## PEX25 Peroxisomal membrane protein PEX25, Saccharomyces cerevisiae

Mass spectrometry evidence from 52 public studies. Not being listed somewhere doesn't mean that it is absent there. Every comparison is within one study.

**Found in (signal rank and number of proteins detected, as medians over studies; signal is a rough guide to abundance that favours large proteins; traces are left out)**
- meiotic cells | rank 590 of 2600 (1 study)
- cultured cells | rank 1100 of 3500 (44 studies, middle half 610 to 1900)

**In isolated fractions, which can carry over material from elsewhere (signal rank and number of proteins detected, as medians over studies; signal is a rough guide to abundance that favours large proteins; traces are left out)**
- cultured cells, cytosol | rank 240 of 2600 (1 study)
- cultured cells, 12,000 g pellet | rank 330 of 3600 (1 study)
- cultured cells, ER membranes, Rtn1 immunoisolation | rank 280 of 2300 (1 study)
- cultured cells, 24,000 g pellet | rank 370 of 3400 (1 study)
- cultured cells, 1,000 g pellet | rank 450 of 3900 (1 study)
- cultured cells, 6,000 g pellet | rank 490 of 4000 (1 study)
- cultured cells, ER membranes, Elo3 immunoisolation | rank 360 of 2100 (1 study)
- cultured cells, 3,000 g pellet | rank 510 of 3900 (1 study)
- cultured cells, soluble fraction | rank 610 of 2700 (1 study)
- cultured cells, vacuoles | rank 600 of 2100 (1 study)

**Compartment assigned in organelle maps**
- peroxisome | yeast cells
- endoplasmic reticulum (UniProt gives peroxisome) | yeast cells

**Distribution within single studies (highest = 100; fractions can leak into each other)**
- fractions of cultured cells: ER membranes, Rtn1 immunoisolation 100, carbonate-washed membranes 86, crude membranes 41, whole 16
- fractions of cultured cells: cytosol 100, 12,000 g pellet 55, 1,000 g pellet 51, 3,000 g pellet 50, down to 78,000 g pellet 8

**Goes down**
- nitrogen limitation (C/N 50) vs carbon limitation, in Saccharomyces cerevisiae chemostat cultures at dilution rate 0.2 per hour: 1.5-fold (n=2)
- nitrogen limitation (C/N 115) vs carbon limitation, in Saccharomyces cerevisiae chemostat cultures at dilution rate 0.2 per hour: 1.7-fold (n=2)
- nocodazole mitotic arrest (90 min) vs early S-phase (30 min) after release from G1, in W303 Saccharomyces cerevisiae cells synchronized in G1 with alpha factor and released: 1.5-fold (n=3)

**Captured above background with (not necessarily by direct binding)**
- Pex3-TurboID pull-down vs control without TurboID, both with 100 µM biotin for 3 h, in streptavidin pull-downs from Saccharomyces cerevisiae cells overexpressing Pex3 under the TEF1 promoter, grown in YPAD with biotin: 19-fold (n=3)
- microcystin-LR beads (exponentially growing cells) vs empty beads, in pull-downs from Saccharomyces cerevisiae cell lysates: 2.8-fold (n=3)

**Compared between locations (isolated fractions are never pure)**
- Elo3-isolated ER membranes vs whole cell lysate, in Saccharomyces cerevisiae cells expressing Elo3 bait grown in SCD complete medium: 11-fold higher (n=3)
- Rtn1-isolated ER membranes vs whole cell lysate, in Saccharomyces cerevisiae cells expressing Rtn1 bait grown in SCD complete medium: 14-fold higher (n=3)

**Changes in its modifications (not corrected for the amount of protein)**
- S304 phosphorylation (Q02969): starvation vs exponential growth, in Saccharomyces cerevisiae BY4741 cells: 2.9-fold lower (n=2)
- S51 phosphorylation (Q02969): starvation vs exponential growth, in Saccharomyces cerevisiae BY4741 cells: 1.7-fold lower (n=2)